TG 20:2_40:7

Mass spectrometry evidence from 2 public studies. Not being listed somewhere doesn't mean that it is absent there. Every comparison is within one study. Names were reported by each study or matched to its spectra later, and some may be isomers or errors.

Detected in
liver (Mus musculus): 1 study
liver tumor (Mus musculus): 1 study

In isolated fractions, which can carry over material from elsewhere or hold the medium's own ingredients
SH-SY5Y cells, endolysosomes (Homo sapiens): 1 study

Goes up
liver of adult male C57BL/6N mice; high fat diet vs control diet, both PBS injected: 8.8-fold (n=4)